# Protein transport protein Sec61 subunit alpha isoform 1 (SEC61A1), Bos taurus

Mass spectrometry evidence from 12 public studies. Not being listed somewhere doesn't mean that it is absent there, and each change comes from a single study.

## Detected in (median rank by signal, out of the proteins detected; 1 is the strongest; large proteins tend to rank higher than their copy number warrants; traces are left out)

- blastocyst; #360 of 2300 (1 study)
- myoblasts; #540 of 4800 (1 study)
- cumulus cells; #390 of 2100 (1 study)
- granulosa cells; #550 of 4100 (1 study)
- MDBK cells (Bos taurus with Caprine alphaherpesvirus 1); #680 of 3100 (1 study)
- MDBK cells; #710 of 3100 (1 study)
- milk somatic cells; #570 of 1500 (1 study)
- kidney; #1200 of 5200 (1 study)
- endometrial epithelial cells; #750 of 1700 (1 study)
- anterior pituitary; #1300 of 3800 (1 study)
- rumen epithelium; #1400 of 3000 (1 study)
- corpus luteum; #1100 of 1700 (1 study)
- arcuate nucleus; #2800 of 4300 (1 study)

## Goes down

- corpus luteum of German Fleckvieh dairy cows; estrous cycle day 8-12 vs day 5-7: 2.4-fold (n=8)